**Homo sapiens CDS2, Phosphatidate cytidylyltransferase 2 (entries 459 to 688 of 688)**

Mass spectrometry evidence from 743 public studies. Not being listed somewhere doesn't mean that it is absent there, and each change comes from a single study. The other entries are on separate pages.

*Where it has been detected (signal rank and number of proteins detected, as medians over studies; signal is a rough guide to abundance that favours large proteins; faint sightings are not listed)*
- organotypic epidermis | no. 4500 of 6700 (1 study)
- fibroblasts (Homo sapiens with human cytomegalovirus) | no. 4400 of 6600 (1 study)
- KYSE-270 cells | no. 5000 of 8300 (1 study)
- Huh7 cells (Homo sapiens with Severe acute respiratory syndrome coronavirus 2) | no. 4800 of 7600 (1 study)
- H441 cells | no. 4900 of 7700 (2 studies, 4200 to 5500)
- fibroblasts (Homo sapiens with Human betaherpesvirus 5) | no. 4600 of 6900 (1 study)
- HEK293 Flp-In cells | no. 5100 of 8400 (1 study)
- CD34+ hematopoietic stem/progenitor cells | no. 4700 of 7000 (1 study)
- lymphoma cell lines | no. 5400 of 9100 (1 study)
- cancer cell lines | no. 4800 of 7300 (1 study)
- prostate cancer organoids | no. 4700 of 7100 (1 study)
- OVCAR-3 cells | no. 4800 of 7300 (1 study)
- LP-1 cells | no. 5100 of 8100 (1 study)
- OPM-2 cells | no. 5200 of 8100 (1 study)
- HT-29 cells | no. 5000 of 7500 (3 studies, 740 to 5000)
- lung endothelial cells | no. 5400 of 8500 (1 study)
- bone marrow mesenchymal stem cells | no. 4900 of 7100 (1 study)
- kidney endothelial cells | no. 5400 of 8500 (1 study)
- SK-MEL-147 cells | no. 5200 of 8000 (1 study)
- NALM-6 cells | no. 5300 of 8100 (1 study)
- NCI-H929 cells | no. 5500 of 8500 (1 study)
- medulloblastoma tumor | no. 5500 of 8300 (1 study)
- A431 cells | no. 5400 of 7900 (1 study)
- brain endothelial cells | no. 5600 of 8500 (1 study)
- LS180 cells | no. 7100 of 11000 (1 study)
- 1321N1 cells | no. 7400 of 11000 (1 study)

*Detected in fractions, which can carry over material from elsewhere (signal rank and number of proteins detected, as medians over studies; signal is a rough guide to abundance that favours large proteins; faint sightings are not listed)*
- HT-1197 cells, amyloid fraction | no. 200 of 1500 (1 study)
- lung adenocarcinoma cell lines, membranes | no. 260 of 2200 (1 study)
- brain white matter, myelin | no. 480 of 4600 (1 study)
- cerebral cortex, microvessels | no. 660 of 6100 (1 study)
- blood plasma, extracellular vesicles | no. 450 of 2700 (2 studies, 400 to 490)
- retinal pigment epithelium, mitochondria-enriched fraction | no. 570 of 4100 (1 study)
- RT4 cells, amyloid fraction | no. 330 of 1300 (1 study)
- retina, RIPA buffer extract | no. 700 of 4600 (1 study)
- neuroblastoma xenograft, plasma membrane | no. 680 of 4300 (1 study)
- SH-SY5Y cells, extracellular neuromelanin-like granules | no. 540 of 1900 (1 study)
- NGP cells, plasma membrane | no. 980 of 5500 (1 study)
- NB-EBC1 cells, plasma membrane | no. 940 of 5000 (1 study)
- Caco-2 cells, membranes | no. 690 of 2600 (1 study)
- rhabdomyosarcoma cells, membranes | no. 910 of 4500 (1 study)
- NBL-S cells, plasma membrane | no. 980 of 4800 (1 study)
- SK-N-BE(2)-C cells, plasma membrane | no. 1000 of 4900 (1 study)
- IMR-5 cells, plasma membrane | no. 1000 of 4500 (1 study)
- fibroblasts, mitochondria-enriched membranes | no. 830 of 3100 (1 study)
- HEK293T cells, mitochondria | no. 810 of 2900 (1 study)
- SH-SY5Y cells, plasma membrane | no. 1100 of 4600 (1 study)
- induced pluripotent stem cells, mitochondria-enriched membranes | no. 960 of 3300 (1 study)
- Kelly cells, plasma membrane | no. 1000 of 3400 (1 study)
- HCT116 cells, nucleus | no. 1200 of 4700 (1 study)
- spinal cord, synaptoneurosomes | no. 1400 of 5500 (1 study)
- NLF cells, plasma membrane | no. 1300 of 4300 (1 study)
- metastatic melanoma tissue, extracellular vesicles | no. 1800 of 6000 (1 study)
- glioblastoma cells, mitochondria-associated membranes | no. 2100 of 7500 (1 study)

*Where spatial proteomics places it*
- endoplasmic reticulum | Flp-In 293 cells, HEK293 cells, SGBS adipocytes, iNeurons, CFBE41o- cells, A549 cells

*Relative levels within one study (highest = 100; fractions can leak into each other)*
- thyroid cancer cells 100, central nervous system cancer cell lines 90, biliary tract cancer cell lines 89, soft tissue cancer cell lines 84, down to haematopoietic and lymphoid cancer cell lines 33
- HCC1569 cells 100, HCC1187 cells 86, BT-549 cells 67, HCC1937 cells 67, down to LCC2 cells 46
- hepatocytes 100, liver sinusoidal endothelial cells 30, Kupffer cells 26, hepatic stellate cells 22
- BV-173 cells cell surface 100, SUP-B15 cells cell surface 66, RS4;11 cells cell surface 47, EBV B lymphoblastoid cells cell surface 43, down to SEM cells cell surface 15
- ME-1 cells 100, KG-1a cells 39, SD-1 cells 37, HL-60 cells 34, down to ML-2 cells 10
- SK-MEL-3 cells 100, SH-4 cells 67, G-361 cells 45, RPMI-7951 cells 31, down to A375 cells 11
- COG-LL-355h cells 100, COG-LL-394h cells 88, MHH-CALL-4 cells 78, NALL-1 cells 75, down to KARPAS-45 cells 34
- TT cells 100, COR-L24 cells 67, SU.86.86 cells 38, KYSE-270 cells 26
- HepG2 cells 100, SNU-387 cells 86, HuH-6 cells 75, HLF cells 65, down to HuH-1 cells 20
- SW1990 cells 100, AsPC-1 cells 98, Panc 10.05 cells 73, HPAC cells 40, down to MIA PaCa-2 cells 15
- HepG2 cells 100, SNU-387 cells 85, Huh-6 cells 75, HLF cells 64, down to HuH-1 cells 20
- astrocytes 100, GIN8 cells 79, GIN31 cells 69, GIN28 cells 47
- GIN8 cells membranes 100, GIN31 cells membranes 96, astrocytes membranes 95, GIN28 cells membranes 48
- MOLM-16 cells 100, NOMO-1 cells 36, K562 cells 36
- fractions of HEK293T cells: REEP5-positive ER membrane vesicles 100, microsomes 17, whole 10
- fractions of MDA-MB-231 cells: motile vesicles 100, large extracellular vesicles 76, blebbisomes 47, small extracellular vesicles 2

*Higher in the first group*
- 6 Gy irradiation (48 h) vs untreated, in PBRM1 knockout cells, in human 1BR3-hTERT immortalized fibroblasts: 1.4-fold (n=2)
- gefitinib (48 h) vs untreated, both with BCL6 siRNA, in human A431 epidermoid carcinoma cells: 1.3-fold (n=3)
- RTCB knockout vs non-targeting control, both pre-treated with interferon alpha, in human A549 lung adenocarcinoma cells pre-treated with interferon alpha: 1.6-fold (n=4)
- BT-549 triple-negative breast cancer cells vs non-tumorigenic MCF-10A cells, in human BT-549 breast cancer cells vs human MCF-10A breast epithelial cells: 2.5-fold (n=9)
- INCB054329 vs vehicle in DSP-corrected organoids, in human pluripotent stem cell-derived cardiac organoids (DM-matured) with corrected DSP gene: 1.7-fold (n=4)
- day 25 vs day 0 of differentiation, in human cerebral organoids derived from stem cells: 2.2-fold (n=4)
- cortical organoids (BrainPhys medium) vs undifferentiated iPSCs, in 10-week cortical organoids differentiated from human induced pluripotent stem cells vs human induced pluripotent stem cells (UCLiOO017-A-1 line): 4.3-fold (n=3)
- Torin plus CK2 inhibitor vs Torin alone, in cultured human cells (FamC set): 1.5-fold (n=4)
- LIN28B siRNA vs non-targeting control siRNA, in human Daoy medulloblastoma cells: 1.6-fold (n=3)
- 14 days of differentiation (PBS) vs undifferentiated, in human neural stem cells differentiated in culture for 14 days vs human neural stem cells in culture: 2-fold (n=3)
- 120 days of differentiation vs undifferentiated stem cells, in human neocortex-derived neuroepithelial stem cell cultures: 2.2-fold (n=2)
- embryoid bodies vs iPSCs, in embryoid bodies differentiated from human hi12 iPSCs vs human hi12 induced pluripotent stem cells: 1.4-fold (n=3)
- Alzheimer's disease (Braak 4-6) vs non-demented controls (Braak 0-3), in frontal cortex tissue homogenates from human donors: 1.6-fold (n=30)
- 5 µM FRB44 vs untreated, in patient-derived GNS166 glioma stem cells cultured as adherent neural stem cell cultures: 2.2-fold (n=4)
- YRDC knockdown vs control knockdown, both in high threonine medium, in human GSC456 glioblastoma stem cells: 1.4-fold (n=4)
- chronic heat stress 39 °C for 4 days vs 37 °C, Hsp90α knockout, in human HEK293T cells: 1.6-fold (n=3)
- narciclasine (24 h) vs DMSO, in human HMC3 microglial cells: 2-fold (n=3)
- Torin2 (24 h) vs DMSO, in human HMC3 microglial cells: 2.8-fold (n=3)
- miR-940 overexpression vs control pre-miR transfection, in human HT-1080 fibrosarcoma cells: 2-fold (n=4)
- RSL3 vs vehicle (DMSO), in human HT-1080 fibrosarcoma cells: 1.4-fold (n=3)
- PHD2 and GSTP1 double knockout vs control, in human HT29 colorectal cancer cells: 1.9-fold (n=3)
- MERS-CoV infection (24 h) vs mock, in human Huh7 hepatoma cells: 1.3-fold (n=3)
- Ngn2-induced neurons (18 days) vs hiPSCs, in human hiPSC-derived Ngn2-induced neurons vs human hiPSCs: 16-fold (n=2)
- day 4 vs day 0 of neuronal differentiation, in H9 human embryonic stem cells differentiating into induced neurons by NGN2 induction: 1.4-fold (n=2)
- day 6 vs day 0 of neuronal differentiation, in H9 human embryonic stem cells differentiating into induced neurons by NGN2 induction: 1.7-fold (n=2)
- day 8 vs day 0 of neuronal differentiation, in H9 human embryonic stem cells differentiating into induced neurons by NGN2 induction: 2.2-fold (n=2)
- day 10 vs day 0 of neuronal differentiation, in H9 human embryonic stem cells differentiating into induced neurons by NGN2 induction: 2.6-fold (n=2)
- day 12 vs day 0 of neuronal differentiation, in H9 human embryonic stem cells differentiating into induced neurons by NGN2 induction: 2.8-fold (n=2)
- 9 days of differentiation vs undifferentiated iPSCs, in human iPSC-derived NGN2-induced glial-free excitatory neurons (igNeurons) differentiated from iPSCs: 8.3-fold (n=3)
- day 40 neurons vs undifferentiated iPSCs, in human iPSC-derived NGN2-induced glial-free excitatory neurons (igNeurons) differentiated from iPSCs: 8-fold (n=3)
- ATG12 knockout vs wild type, in human H9 embryonic stem cell-derived induced neurons at day 20 of differentiation: 1.4-fold (n=4)
- day 7 of neuronal induction vs undifferentiated iPSCs, in human iPSC-derived cells carrying doxycycline-inducible NGN2, cultured feeder-free: 4.7-fold (n=3)
- day 14 of neuronal induction vs undifferentiated iPSCs, in human iPSC-derived cells carrying doxycycline-inducible NGN2, cultured feeder-free: 4.7-fold (n=3)
- iPSC 201B7 vs parental dermal fibroblasts, in human induced pluripotent stem cells 201B7 vs human dermal fibroblasts HDF1388 in culture: 1.8-fold (n=3)
- day 60 vs day 5 of maturation, cTnC D65A mutant, in human iPSC-derived cardiomyocytes: 3.7-fold (n=3)
- day 7 of neuronal differentiation vs undifferentiated iPSCs, in human KOLF2.1J iPSCs differentiated into neurons in culture: 5.2-fold (n=5)
- day 10 of neuronal differentiation vs undifferentiated iPSCs, in human KOLF2.1J iPSCs differentiated into neurons in culture: 5.2-fold (n=5)
- day 14 of neuronal differentiation vs undifferentiated iPSCs, in human KOLF2.1J iPSCs differentiated into neurons in culture: 6.1-fold (n=5)
- day 21 of neuronal differentiation vs undifferentiated iPSCs, in human KOLF2.1J iPSCs differentiated into neurons in culture: 5.7-fold (n=5)
- day 28 of neuronal differentiation vs undifferentiated iPSCs, in human KOLF2.1J iPSCs differentiated into neurons in culture: 6.3-fold (n=5)
- day 5 vs day 3 of doxycycline-induced NGN3 differentiation, in human NGN3-inducible iPSC-derived neurons (NGN3m line) differentiated in culture: quantified only in Day 5 (n=3)
- day 4 of differentiation vs day 0 iPSCs, in human Ff-I01 iPSCs differentiated into hepatocyte-like cells in 2D culture: 3.1-fold (n=2)
- day 7 of differentiation vs day 0 iPSCs, in human Ff-I01 iPSCs differentiated into hepatocyte-like cells in 2D culture: 3.2-fold (n=3)
- day 9 of differentiation vs day 0 iPSCs, in human Ff-I01 iPSCs differentiated into hepatocyte-like cells in 2D culture: 2.7-fold (n=3)
- day 11 of differentiation vs day 0 iPSCs, in human Ff-I01 iPSCs differentiated into hepatocyte-like cells in 2D culture: 2.3-fold (n=3)
- day 13 of differentiation vs day 0 iPSCs, in human Ff-I01 iPSCs differentiated into hepatocyte-like cells in 2D culture: 2.1-fold (n=3)
- differentiation day 3 (72 h) vs proliferating myoblasts (day -1), in immortalized human KM155C25 skeletal muscle satellite cells: 1.4-fold (n=3)
- differentiation day 4 (96 h) vs proliferating myoblasts (day -1), in immortalized human KM155C25 skeletal muscle satellite cells: 1.7-fold (n=3)
- aortic valve stenosis vs mitral valve regurgitation, in left ventricular myocardial tissue of human adults: 1.6-fold (n=17)
- 10 nM R1881 vs ethanol vehicle, in human LNCaP cells grown in charcoal-stripped serum medium: 1.5-fold (n=3)
- compound T (48 h) vs DMSO, in human LNCaP cells: 1.6-fold (n=3)
- M1 macrophages vs monocytes, in monocyte-derived myeloid cells from healthy human blood donors vs monocytes from healthy human blood donors: 2.7-fold (n=3)
- M2 macrophages vs monocytes, in monocyte-derived myeloid cells from healthy human blood donors vs monocytes from healthy human blood donors: 1.9-fold (n=3)
- long-term estrogen-deprived (LTED) cells in their own estrogen-free medium vs parental cells in normal medium, in human MCF7 breast cancer cells: 1.5-fold (n=3)
- palbociclib (7 days) vs DMSO, in serum-containing medium, in human MDA-MB-231 breast cancer cells: 1.5-fold (n=2)
- day 10 vs day 1 of differentiation, with IGF1, in primary human myotubes differentiated in culture from skeletal muscle myoblasts in serum-free medium: 2.1-fold (n=4)
- IFN-γ (48 h) vs no IFN-γ, both with PTP4A1 siRNA, in human NCI-H1944 lung adenocarcinoma cells: 1.3-fold (n=3)
- 500 nM brequinar (7 days) vs DMSO, in human PaTu-8902 pancreatic cancer cells: 1.6-fold (n=3)
- 5 uM brequinar (7 days) vs DMSO, in human PaTu-8902 pancreatic cancer cells: 1.5-fold (n=3)
- PC3 prostate cancer cells vs benign RWPE-1 cells, both in MEM, in human PC3 prostate cancer cells vs human RWPE-1 benign prostate epithelial cells: 2.4-fold (n=3)
- compound T (48 h) vs DMSO, in human PC3 cells: 1.7-fold (n=3)
- STAU1 knockdown vs control, in human RD embryonal rhabdomyosarcoma cells: quantified only in STAU1 knockdown (n=3)
- day 3 vs day 0 of neuronal induction, 2D culture, in human ReNcell neural stem cells differentiated into neurons: 2.5-fold (n=2)
- day 8 vs day 0 of neuronal induction, 2D culture, in human ReNcell neural stem cells differentiated into neurons: 3.4-fold (n=2)
- day 18 vs day 0 of neuronal induction, 2D culture, in human ReNcell neural stem cells differentiated into neurons: 4.3-fold (n=2)
- day 3 vs day 0 of neuronal induction, 3D culture, in human ReNcell neural stem cells differentiated into neurons: 2-fold (n=2); this study has 2 more such comparisons
- CTCF degradation by IAA (48 h) vs untreated, in human SEM B-cell acute lymphoblastic leukemia cells carrying an auxin-inducible degron on CTCF: 1.3-fold (n=3)
- differentiated vs undifferentiated, wild type, in human SH-SY5Y neuroblastoma cells: 1.6-fold (n=3)
- FT671 vs DMSO, undifferentiated, in human SH-SY5Y neuroblastoma cells: 1.7-fold (n=3)
- retinoic acid in 10% FBS for 6 days vs undifferentiated, in human SH-SY5Y neuroblastoma cells: 6.9-fold (n=3)
- retinoic acid then retinoic acid plus TPA in 10% FBS for 6 days vs undifferentiated, in human SH-SY5Y neuroblastoma cells: 6.6-fold (n=3)
- retinoic acid in 3% FBS for 6 days vs undifferentiated, in human SH-SY5Y neuroblastoma cells: 5.2-fold (n=3)
- retinoic acid then retinoic acid plus TPA in 3% FBS for 6 days vs undifferentiated, in human SH-SY5Y neuroblastoma cells: 3-fold (n=3)
- differentiation for 10 days vs undifferentiated, wild type, in human SH-SY5Y neuroblastoma cells: 2.3-fold (n=3)
- 4 days vs 0 min of differentiation, in human pluripotent stem cells differentiating into cerebral organoids: 1.3-fold (n=4)
- 8 days vs 0 min of differentiation, in human pluripotent stem cells differentiating into cerebral organoids: 1.5-fold (n=4)
- Sertoli cell only syndrome vs obstructive azoospermia with normal spermatogenesis, in formalin-fixed paraffin-embedded testis biopsies from men with azoospermia: 2.4-fold (n=9)
- Sertoli cell only syndrome vs hypospermatogenesis, in formalin-fixed paraffin-embedded testis biopsies from men with azoospermia: 1.6-fold (n=9)
- PMA-differentiated M0 macrophages vs undifferentiated THP-1 monocytes, in PMA-differentiated human THP-1 macrophages vs human THP-1 cells: 3.6-fold (n=3)
- DON vs untreated, in human U937 promonocytic cells: 1.6-fold (n=3)
- DON plus prostratin vs untreated, in human U937 promonocytic cells: 1.5-fold (n=3)

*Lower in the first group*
- EBV infection (2 days) vs uninfected, in primary B cells isolated from human peripheral blood and cultured: 1.5-fold (n=3)
- EBV infection (4 days) vs uninfected, in primary B cells isolated from human peripheral blood and cultured: 2-fold (n=3)
- EBV infection (7 days) vs uninfected, in primary B cells isolated from human peripheral blood and cultured: 2.2-fold (n=3)
- EBV infection (14 days) vs uninfected, in primary B cells isolated from human peripheral blood and cultured: 1.9-fold (n=3)
- EBV infection (28 days) vs uninfected, in primary B cells isolated from human peripheral blood and cultured: 1.6-fold (n=3)
- 48 h after BCR stimulation vs before stimulation, in primary chronic lymphocytic leukemia B cells from peripheral blood of patients, cultured ex vivo: 1.8-fold (n=6)
- IKKα knockout vs wild type, in human colorectal cancer patient-derived organoid cells: 3-fold (n=3)
- COX6B1 knockout vs wild type, in human HEK293 cells: 2-fold (n=3)
- MG132 vs DMSO in complete medium, in human HEK293T cells: 3.4-fold (n=4)
- IQGAP1 knockout vs parental, in human HFE145 gastric epithelial cells: 1.9-fold (n=4)
- aneurysm tissue without thrombus vs control aorta, in infrarenal abdominal aorta tissue from human adults: 3-fold (n=5)
- lesional psoriasis skin vs healthy control skin, in laser-microdissected inner epidermis (excluding stratum corneum) of human skin biopsies: 1.6-fold (n=8)
- day 21 of differentiation vs day 0 iPSCs, in human Ff-I01 iPSCs differentiated into hepatocyte-like cells in 2D culture: 2.6-fold (n=3)
- chronic BRAF-inhibitor resistant vs parental, both DMSO-treated, in human K029A melanoma cells: 2.4-fold (n=3)
- CDS2 knockout vs control sgRNA, in human K562 leukemia cells: 35-fold (n=4)
- imatinib-resistant ImR vs parental K562, both drug-free, in human K562 chronic myeloid leukemia cells and their imatinib-resistant derivative ImR: 1.3-fold (n=4)
- CDS2 knockout vs control sgRNA, in human MCF7 breast cancer cells: 9.1-fold (n=4)
- wild-type CXCR4 overexpression vs control, in human MDA-MB-231 breast cancer cells: 120-fold (n=3)
- TA shRNA knockdown vs wild type (10 days), in human MKL-1 Merkel cell carcinoma cells: 2.2-fold (n=3)
- M2a (M-CSF, then IL-4 and IL-13) vs M1 (GM-CSF, then LPS and IFN-γ), in primary human monocyte-derived macrophages differentiated in vitro from blood CD14+ monocytes: 2.4-fold (n=4)
- doxycycline-induced CDS2 knockout vs DMSO vehicle, in human MP41 uveal melanoma cells expressing Cas9 with a doxycycline-inducible CDS2 sgRNA: 6.7-fold (n=3)
- CDS2 knockout vs control sgRNA, in human NCI-H2030 lung cancer cells: 24-fold (n=4)
- doxycycline-induced CDS2 knockout vs DMSO vehicle, in human OMM2.5 uveal melanoma cells expressing Cas9 with a doxycycline-inducible CDS2 sgRNA: 9.4-fold (n=3)
- long-term zinc treatment vs untreated, in human PC-3 prostate cancer cells: 1.6-fold (n=3)
- 48 h after enzymatic dissociation vs undissociated monolayer, in human induced pluripotent stem cell-derived retinal pigment epithelium monolayers: 1.5-fold (n=3)
- 10 µM TBBPA vs DMSO (4 days), in in vitro differentiated human SGBS adipocytes: 1.6-fold (n=4)
- 10 µM TBBPS vs DMSO (4 days), in in vitro differentiated human SGBS adipocytes: 1.6-fold (n=4)
- 10 µM TCBPA vs DMSO (4 days), in in vitro differentiated human SGBS adipocytes: 1.6-fold (n=4)
- 10 µM TCBPS vs DMSO (4 days), in in vitro differentiated human SGBS adipocytes: 1.5-fold (n=4); this study has 4 more such comparisons
- CDS2 knockout vs control sgRNA, in human SK-MEL-2 melanoma cells: 9.5-fold (n=4)
- periprosthetic joint infection vs non-infectious arthroplasty failure, in sonicate fluid from arthroplasty components removed at revision surgery from people: 1.8-fold (n=24)
- c-Myc transformed vs hTERT/SV40 immortalized, in human TIG-3 diploid fibroblasts: 1.6-fold (n=4)
- reconditioning with whole blood vs decellularized, in tissue-engineered human veins: 2.7-fold (n=15)

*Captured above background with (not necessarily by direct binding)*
- HA-SARS-CoV-2 NSP6 pull-down vs control pull-down, in anti-HA pull-downs from human A549 cells expressing HA-tagged viral proteins: 22-fold (n=4)
- calnexin-HA pull-down vs untagged-cell pull-down, mock-infected, in anti-HA pull-downs of ER-enriched post-mitochondrial fractions from human A549 cells: 7-fold (n=6)
- x-alk-IAA probe with UV vs DMSO vehicle, in neutravidin pull-downs of clicked probe-labeled proteins from human epithelial cancer cells: quantified only in x-alk-IAA UV (n=4)
- x-alk-IAA probe with UV vs without UV, in neutravidin pull-downs of clicked probe-labeled proteins from human epithelial cancer cells: quantified only in x-alk-IAA UV (n=4)
- wild-type envelope pull-down vs control pull-down, in anti-FLAG pull-downs from human HaCaT keratinocytes expressing FLAG-tagged dengue virus envelope protein: quantified only in HaCaT WT E (n=3)
- E273T envelope pull-down vs control pull-down, in anti-FLAG pull-downs from human HaCaT keratinocytes expressing FLAG-tagged dengue virus envelope protein: quantified only in HaCaT E273T (n=3)
- wild-type Sec61b pull-down vs control pull-down, in Sec61b pull-downs from human HEK293 cells: 7.4-fold (n=2)
- wild-type Sec61b pull-down with ER stress-inducing drug vs control pull-down, in Sec61b pull-downs from human HEK293 cells: 6.6-fold (n=2)
- SLC6A8 wild-type pull-down vs GFP alone, in Strep-Tactin pull-downs from human HEK293 Jump-In cells expressing Strep-HA tagged bait: 23-fold (n=2)
- ARL6IP1-FAM134B heterodimer (V1-ARL6IP1/V2-FAM134B) pull-down vs Venus control, in GFP-Trap pull-downs from human HEK293T cells transiently expressing split-Venus constructs: quantified only in Heterodimer (n=3)
- FAM134B BiCAP pull-down vs control vector pull-down, in anti-GFP BiCAP pull-downs from human HEK293T cells co-expressing V1 and V2 constructs: 2.6-fold (n=3)
- FAM134B BiCAP pull-down vs control vector pull-down, both with Torin 1, in anti-GFP BiCAP pull-downs from human HEK293T cells co-expressing V1 and V2 constructs: quantified only in FAM134B Torin (n=3)
- ER-tag anti-HA IP vs control-tag IP, in human HEK293T cells expressing EMC3-mScarlet epitope-tag constructs: quantified only in ER IP (n=3)
- wild-type envelope pull-down vs control pull-down, in anti-FLAG pull-downs from human Huh7 cells expressing FLAG-tagged dengue virus envelope protein: quantified only in Huh7 WT E (n=3)
- E273T envelope pull-down vs control pull-down, in anti-FLAG pull-downs from human Huh7 cells expressing FLAG-tagged dengue virus envelope protein: quantified only in Huh7 E273T (n=3)
- mEGFP-SEC22B pull-down vs mEGFP alone pull-down, in GFP-Trap pull-downs from lentivirally transduced human HUVECs: quantified only in SEC22B-GFP (n=3)
- Flag-UBL3 pull-down vs Flag empty vector, in anti-FLAG pull-downs from human MDA-MB-231 cells: quantified only in Flag-UBL3 (n=3)
- 673A-MA probe pull-down vs DMSO no-probe control, in streptavidin pull-downs from human cells with doxycycline-induced NRAS Q61R expression after 14 days of senescence induction: 5.6-fold (n=4)
- OB-b3 probe (1 µM) vs null probe (20 µM), in biotin-azide Neutravidin pull-downs of photo-crosslinked probe-labelled proteins from human SJSA-1 cells: quantified only in OB-b3 probe (n=4)
- OP-1 probe (10 µM) vs null probe (20 µM), in biotin-azide Neutravidin pull-downs of photo-crosslinked probe-labelled proteins from human SJSA-1 cells: quantified only in OP-1 probe (n=4)
- GFP-FAM134B pull-down vs GFP alone, in anti-GFP pull-downs from human U2OS cells: quantified only in FAM134B DMSO (n=3)

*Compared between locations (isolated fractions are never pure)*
- density fraction 4 (endo-lysosomal-enriched EVs) vs fraction 1 (plasma membrane-enriched EVs), in extracellular vesicles isolated by density gradient from postmortem brain tissue of individuals with Alzheimer's disease: 3.5-fold higher (n=8)
- density fraction 8 vs fraction 1, in extracellular vesicles isolated by density gradient from postmortem brain tissue of individuals with Alzheimer's disease: 3.3-fold higher (n=5)
- MAIT cells vs non-MAIT CD8+ T cells, in FACS-sorted T cell populations from peripheral blood of healthy adult volunteers: 2-fold lower (n=3)
- membrane/organelle fraction vs cytosol, resting cells, in Homo sapiens CD4+ T cells: 3.2-fold higher (n=3)
- isolated cerebral vessels vs bulk cortical tissue, in cortical brain tissue of healthy adult humans: 2.8-fold higher (n=4)
- cultured fibroblasts vs cultured keratinocytes, in Homo sapiens: 2.8-fold lower (n=5)
- HBMEC/ciB vs hCMEC/D3 plasma membrane, in Homo sapiens plasma membrane: 2.6-fold lower (n=3)
- hepatic stellate cells vs hepatocytes, in Homo sapiens: 4.2-fold lower (n=3)
- HepG2 cells vs PH5CH hepatocytes, in Homo sapiens: 2.6-fold higher (n=3)
- HUVECs vs iPSCs, in Homo sapiens: 1.9-fold lower (n=3)
- hiPS cells vs HEK293 cells, both carrying inducible KRAB-dCas9, in Homo sapiens: 3.7-fold higher (n=3)
- liver sinusoidal endothelial cells vs hepatocytes, in Homo sapiens: 3.4-fold lower (n=3)
- MoVes vs small EVs, in extracellular vesicles from human MDA-MB-231 breast cancer cells: 53-fold higher (n=3)
- nucleus vs cytosol, in human neural stem cells: 1.7-fold higher (n=4)
- hSYN1::dTomato+ neurons vs SOX2::EGFP+ progenitors at day 90, in Homo sapiens: 1.4-fold higher (n=3)
- islets vs exocrine tissue, non-pregnant, in Homo sapiens: 2.3-fold higher (n=6)

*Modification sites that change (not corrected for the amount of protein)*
- S21 phosphorylation (O95674): long-term estrogen-deprived (LTED) vs parental, both serum-starved and unstimulated, in human MCF7 breast cancer cells: 3.7-fold higher (n=3)
- S23 phosphorylation (O95674): CRP-XL (10 µg/ml, 5 min) vs resting, in washed blood platelets from healthy adult volunteers: 1.3-fold lower (n=5)
- S33 phosphorylation (O95674): okadaic acid vs untreated, in human retinal pigment epithelial cells: 1.5-fold lower (n=3)
- S33 phosphorylation (O95674): differentiated adipocytes (solvent) vs preadipocytes, in differentiated human SGBS adipocytes at day 12 vs human SGBS preadipocytes: 6.4-fold higher (n=4)
- S33 phosphorylation (O95674): 8 days vs 0 min of differentiation, in human pluripotent stem cells differentiating into cerebral organoids: 1.3-fold higher (n=4)
- S35 phosphorylation (O95674): CRP-XL (10 µg/ml, 5 min) vs resting, in washed blood platelets from healthy adult volunteers: 1.4-fold lower (n=5)
- S47 phosphorylation (O95674): 10% serum (10 min) vs untreated, in human HaCaT cells: 17-fold lower (n=4)
- T31 phosphorylation (O95674): cisplatin for 24 h vs untreated, V5-CT45 cells, in human OVCAR5 ovarian cancer cells: 2-fold higher (n=4)
- T51 phosphorylation (O95674): kinase-dead DYRK1A(K188R)-SFB vs wild-type DYRK1A-SFB overexpression, in human RPE-1 retinal pigment epithelial cells: 1.7-fold higher (n=4)